== Protein content of vehicle-treated human EA.hy926 endothelial cells (rows 1–243 of 9001) ==

EA.hy926 is a human endothelial hybrid line made by fusing umbilical vein endothelial cells with A549 lung carcinoma cells, and it is widely used as a model of vascular endothelium. These are whole-cell lysates of cells given vehicle for 24 hours, measured as controls in a study of hydrogen sulfide donor treatment.

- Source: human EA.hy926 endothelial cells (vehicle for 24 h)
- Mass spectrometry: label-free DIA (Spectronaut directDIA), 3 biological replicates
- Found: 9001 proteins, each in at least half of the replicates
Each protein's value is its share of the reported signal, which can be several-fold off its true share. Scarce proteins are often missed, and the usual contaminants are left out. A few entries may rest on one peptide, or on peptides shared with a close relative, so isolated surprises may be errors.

gene,protein,amount (%)
H4C1,Histone H4,4
VIM,Vimentin,2.8
Q53G99,"Actin, cytoplasmic 1",2
H1-4,Histone H1.4,0.91
HNRNPA2B1,Heterogeneous nuclear ribonucleoproteins A2/B1,0.7
GAPDH,Glyceraldehyde-3-phosphate dehydrogenase,0.61
PKM,Pyruvate kinase PKM,0.59
ENO1,Alpha-enolase,0.55
HSP90AB1,Heat shock protein HSP 90-beta,0.55
TUBB,Tubulin beta chain,0.52
PRDX1,Peroxiredoxin-1,0.49
LDHA,L-lactate dehydrogenase A chain,0.49
ANXA5,Annexin A5,0.48
ALDOA,Fructose-bisphosphate aldolase A,0.47
HSPA5,Endoplasmic reticulum chaperone BiP,0.46
AHNAK,Neuroblast differentiation-associated protein AHNAK,0.44
CFL1,Cofilin-1,0.43
HSPA8,Heat shock cognate 71 kDa protein,0.43
TUBB4B,Tubulin beta-4B chain,0.42
LMNA,Prelamin-A/C,0.41
KRT18,"Keratin, type I cytoskeletal 18",0.4
HSP90B1,Endoplasmin,0.39
EEF2,Elongation factor 2,0.37
HSP90AA1,Heat shock protein HSP 90-alpha,0.36
ANXA2,Annexin A2,0.36
RPLP2,Large ribosomal subunit protein P2,0.34
KRT8,"Keratin, type II cytoskeletal 8",0.34
HNRNPA1,Heterogeneous nuclear ribonucleoprotein A1,0.32
FLNA,Filamin-A,0.32
TRAP1,"Heat shock protein 75 kDa, mitochondrial",0.31
HSPA9,"Stress-70 protein, mitochondrial",0.3
TUBA1B,Tubulin alpha-1B chain,0.29
ACTN1,Alpha-actinin-1,0.28
RPS8,Small ribosomal subunit protein eS8,0.27
LDHB,L-lactate dehydrogenase B chain,0.27
CALR,Calreticulin,0.27
EIF4A1,Eukaryotic initiation factor 4A-I,0.25
RPL12,Large ribosomal subunit protein uL11,0.25
PFN1,Profilin-1,0.24
KRT7,"Keratin, type II cytoskeletal 7",0.24
PDIA3,Protein disulfide-isomerase A3,0.24
VDAC1,Non-selective voltage-gated ion channel VDAC1,0.23
RPL18,Large ribosomal subunit protein eL18,0.23
PPIB,Peptidyl-prolyl cis-trans isomerase B,0.23
DDX5,Probable ATP-dependent RNA helicase DDX5,0.23
RPS25,Small ribosomal subunit protein eS25,0.23
PLEC,Plectin,0.22
NCL,Nucleolin,0.22
RACK1,Small ribosomal subunit protein RACK1,0.21
CAVIN1,Caveolae-associated protein 1,0.2
YWHAB,14-3-3 protein beta/alpha,0.2
RPL6,Large ribosomal subunit protein eL6,0.2
TGM2,Protein-glutamine gamma-glutamyltransferase 2,0.2
FLNB,Filamin-B,0.19
H1-2,Histone H1.2,0.19
FKBP1A,Peptidyl-prolyl cis-trans isomerase FKBP1A,0.19
KATNAL2,Katanin p60 ATPase-containing subunit A-like 2,0.19
PDIA6,Protein disulfide-isomerase A6,0.19
CKAP4,Cytoskeleton-associated protein 4,0.19
EEF1G,Elongation factor 1-gamma,0.18
RPL7A,Large ribosomal subunit protein eL8,0.18
PLS3,Plastin-3,0.18
CANX,Calnexin,0.18
HNRNPK,Heterogeneous nuclear ribonucleoprotein K,0.18
P4HB,Protein disulfide-isomerase,0.17
H1-5,Histone H1.5,0.17
NME1-NME2,Nucleoside diphosphate kinase,0.17
HNRNPU,Heterogeneous nuclear ribonucleoprotein U,0.17
EEF1A1,Elongation factor 1-alpha 1,0.17
HEL-S-265,Tropomyosin alpha-1 chain,0.17
H2AZ1/H2AZ2,Histone H2A.Z,0.17
ATP5F1A,"ATP synthase F(1) complex subunit alpha, mitochondrial",0.16
RPS19,Small ribosomal subunit protein eS19,0.16
RAN,GTP-binding nuclear protein Ran,0.16
ATP1A1,Sodium/potassium-transporting ATPase subunit alpha-1,0.16
RPL26,Large ribosomal subunit protein uL24,0.16
RPS9,Small ribosomal subunit protein uS4,0.16
HNRNPD,Heterogeneous nuclear ribonucleoprotein D0,0.16
ATP5F1B,"ATP synthase F(1) complex subunit beta, mitochondrial",0.16
HSPD1,"60 kDa heat shock protein, mitochondrial",0.16
TMSB4X,Thymosin beta-4,0.15
RPL13,Large ribosomal subunit protein eL13,0.15
TPI1,Triosephosphate isomerase,0.15
FLNC,Filamin-C,0.15
CCT4,T-complex protein 1 subunit delta,0.15
RPS27A,Ubiquitin-ribosomal protein eS31 fusion protein,0.15
EEF1D,Elongation factor 1-delta,0.15
HNRNPC,Heterogeneous nuclear ribonucleoprotein C,0.15
RPN1,Dolichyl-diphosphooligosaccharide--protein glycosyltransferase subunit 1,0.15
RPL13A,Large ribosomal subunit protein uL13,0.14
PHB1,Prohibitin 1,0.14
RPLP0,Large ribosomal subunit protein uL10,0.14
SHMT2,"Serine hydroxymethyltransferase, mitochondrial",0.14
RDX,Radixin,0.14
HSPE1,"10 kDa heat shock protein, mitochondrial",0.14
TPM3,Tropomyosin 3 isoform 1,0.14
PRKCSH,Glucosidase 2 subunit beta,0.14
ILF3,Interleukin enhancer-binding factor 3,0.14
RPL4,Large ribosomal subunit protein uL4,0.14
PA2G4,Proliferation-associated protein 2G4,0.14
MSN,Moesin,0.13
RPS14,Small ribosomal subunit protein uS11,0.13
CS,"Citrate synthase, mitochondrial",0.13
PRDX6,Peroxiredoxin-6,0.13
MYH9,Myosin-9,0.13
RPS3,Small ribosomal subunit protein uS3,0.13
DDX11,DDX11 protein,0.13
B4E1Q1,Heat shock cognate 71 kDa protein,0.13
SLC25A3,Solute carrier family 25 member 3,0.13
RPS6,40S ribosomal protein S6,0.13
RPS18,Small ribosomal subunit protein uS13,0.12
S100A10,Protein S100-A10,0.12
ACTN4,Alpha-actinin-4,0.12
Q53GL6,"cDNA FLJ77421, highly similar to Homo sapiens autoantigen p542 mRNA",0.12
RPL35,Large ribosomal subunit protein uL29,0.12
AHCY,Adenosylhomocysteinase,0.12
SOD1,Superoxide dismutase [Cu-Zn],0.12
FUS,RNA-binding protein FUS,0.12
SLC25A5,ADP/ATP translocase 2,0.12
SLC25A4,ADP/ATP translocase 1,0.12
MVP,Major vault protein,0.12
TAGLN2,Transgelin-2,0.11
CD44,CD44 antigen,0.11
CAV1,Caveolin-1,0.11
MYL12B/MYL12A,Myosin regulatory light chain 12B,0.11
YWHAE,14-3-3 protein epsilon,0.11
CLTC,Clathrin heavy chain 1,0.11
TMSB10,Thymosin beta-10,0.11
DPYSL2,Dihydropyrimidinase-related protein 2,0.11
HM13,Signal peptide peptidase,0.11
GSTO1,Glutathione S-transferase omega-1,0.11
APMAP,Adipocyte plasma membrane-associated protein,0.11
PDCD6IP,Programmed cell death 6-interacting protein,0.11
RPSA,Small ribosomal subunit protein uS2,0.1
RPL23A,Large ribosomal subunit protein uL23,0.1
GNAI2,Guanine nucleotide-binding protein G(i) subunit alpha-2,0.1
ARF3,ADP-ribosylation factor 3,0.1
GAPD,Peptidyl-cysteine S-nitrosylase GAPDH,0.1
RPL36,Large ribosomal subunit protein eL36,0.1
PPIA,Peptidyl-prolyl cis-trans isomerase A,0.1
YA61,Drug-sensitive protein 1,0.1
RAB1B,Ras-related protein Rab-1B,0.1
GNB1,Guanine nucleotide-binding protein G(I)/G(S)/G(T) subunit beta-1,0.1
RPL34,Large ribosomal subunit protein eL34,0.099
CCT3,T-complex protein 1 subunit gamma,0.099
GLUD1,"Glutamate dehydrogenase 1, mitochondrial",0.099
ELAVL1,ELAV-like protein 1,0.098
PDIA4,Protein disulfide-isomerase A4,0.098
SF3B2,Splicing factor 3B subunit 2,0.097
GOT2,"Aspartate aminotransferase, mitochondrial",0.097
GANAB,Neutral alpha-glucosidase AB,0.096
RPS16,Small ribosomal subunit protein uS9,0.095
STIP1,Stress-induced-phosphoprotein 1,0.095
XRCC6,X-ray repair cross-complementing protein 6,0.095
ENG,Endoglin,0.095
ILF2,Interleukin enhancer-binding factor 2,0.094
PRKDC,DNA-dependent protein kinase catalytic subunit,0.094
PYGB,"Glycogen phosphorylase, brain form",0.094
PHB2,Prohibitin-2,0.093
PABPC1,Polyadenylate-binding protein 1,0.092
RPL10A,Large ribosomal subunit protein uL1,0.092
ST13,Hsc70-interacting protein,0.092
RUVBL2,RuvB-like 2,0.092
GSTP1,Glutathione S-transferase P,0.092
VDAC2,Non-selective voltage-gated ion channel VDAC2,0.091
TUBB6,Tubulin beta-6 chain,0.091
CCT2,T-complex protein 1 subunit beta,0.09
DDX39B,Spliceosome RNA helicase DDX39B,0.088
COX5B,"Cytochrome c oxidase subunit 5B, mitochondrial",0.088
LMNB1,Lamin-B1,0.088
H3-7,Histone H3-7,0.088
Q8NB80,"cDNA FLJ34106 fis, clone FCBBF3008073, highly similar to SPLICING FACTOR, ARGININE/SERINE-RICH 7",0.087
TPM4,Tropomyosin alpha-4 chain,0.087
RPS12,Small ribosomal subunit protein eS12,0.087
WDR1,"WD repeat domain 1, isoform CRA_a",0.087
HNRNPM,Heterogeneous nuclear ribonucleoprotein M,0.087
RPS13,Small ribosomal subunit protein uS15,0.087
TPD52L2,Tumor protein D54,0.087
RPL22,Large ribosomal subunit protein eL22,0.086
RPS4X,"Small ribosomal subunit protein eS4, X isoform",0.086
EHD1,EH domain-containing protein 1,0.086
G6PD,Glucose-6-phosphate 1-dehydrogenase,0.084
IKBIP,Inhibitor of nuclear factor kappa-B kinase-interacting protein,0.084
RAP1B,Ras-related protein Rap-1b,0.084
PCNA,Proliferating cell nuclear antigen,0.083
UGDH,UDP-glucose 6-dehydrogenase,0.083
C1QBP,"Complement component 1 Q subcomponent-binding protein, mitochondrial",0.082
LASP1,LIM and SH3 domain protein 1,0.082
ARF4,ADP-ribosylation factor 4,0.082
TALDO1,Transaldolase,0.082
HNRNPL,Heterogeneous nuclear ribonucleoprotein L,0.082
SNRPD3,Small nuclear ribonucleoprotein Sm D3,0.082
PLOD2,"Procollagen-lysine,2-oxoglutarate 5-dioxygenase 2",0.081
RBMX,"RNA-binding motif protein, X chromosome",0.081
FSCN1,Fascin,0.08
NME1,Nucleoside diphosphate kinase A,0.08
RPL11,Large ribosomal subunit protein uL5,0.079
NQO1,NAD(P)H dehydrogenase [quinone] 1,0.078
PSMA1,Proteasome subunit alpha type-1,0.077
ANXA1,Annexin A1,0.077
PCBP2,Poly(rC)-binding protein 2,0.077
IQGAP1,Ras GTPase-activating-like protein IQGAP1,0.077
TRIM28,Transcription intermediary factor 1-beta,0.077
SNRPD2,Small nuclear ribonucleoprotein Sm D2,0.077
A8K7N0,Large ribosomal subunit protein eL14,0.076
RPN2,Dolichyl-diphosphooligosaccharide--protein glycosyltransferase subunit 2,0.076
SUPT16H,FACT complex subunit SPT16,0.076
NACA,"Nascent polypeptide-associated complex subunit alpha, muscle-specific form",0.075
PSMC1,26S proteasome regulatory subunit 4,0.075
CAPNS1,Calpain small subunit 1,0.075
MACROH2A1,Core histone macro-H2A.1,0.074
MYOF,Myoferlin,0.074
SND1,Staphylococcal nuclease domain-containing protein 1,0.074
ACT,Actin-like protein,0.074
DYNC1H1,Cytoplasmic dynein 1 heavy chain 1,0.074
SPTBN1,"Spectrin beta chain, non-erythrocytic 1",0.074
COPA,Coatomer subunit alpha,0.073
TCP1,T-complex protein 1 subunit alpha,0.073
MDH1,"Malate dehydrogenase, cytoplasmic",0.073
TXNDC5,Thioredoxin domain-containing protein 5,0.073
MTHFD1,"C-1-tetrahydrofolate synthase, cytoplasmic",0.073
RAB7A,Ras-related protein Rab-7a,0.073
TUFM,"Elongation factor Tu, mitochondrial",0.072
SPTAN1,"Spectrin alpha chain, non-erythrocytic 1",0.072
DSTN,Destrin,0.072
RPS2,Small ribosomal subunit protein uS5,0.072
HK1,Hexokinase-1,0.072
MATR3,Matrin-3,0.072
KHSRP,Far upstream element-binding protein 2,0.071
HSPA4,Heat shock 70 kDa protein 4,0.07
PFKP,"ATP-dependent 6-phosphofructokinase, platelet type",0.07
RPL15,Large ribosomal subunit protein eL15,0.07
HNRNPDL,Heterogeneous nuclear ribonucleoprotein D-like,0.07
RNH1,Ribonuclease inhibitor,0.07
MDH2,"Malate dehydrogenase, mitochondrial",0.07
HNRNPR,Heterogeneous nuclear ribonucleoprotein R,0.07
ETF1,Eukaryotic peptide chain release factor subunit 1,0.07
VCP,Transitional endoplasmic reticulum ATPase,0.069
SERPINH1,Serpin H1,0.069
SF3B3,Splicing factor 3B subunit 3,0.069
ADSS2,Adenylosuccinate synthetase isozyme 2,0.069
RCN1,Reticulocalbin-1,0.069
MIF,Macrophage migration inhibitory factor,0.069

Histones, vimentin, actin, glycolytic enzymes and chaperones lead the list, as expected for a proliferating cultured line. The keratins 8, 18 and 7 near the top probably come from the epithelial A549 partner of this hybrid line. Caveolae-associated protein 1 (CAVIN1) and annexins are also among the more abundant proteins, consistent with an endothelial origin.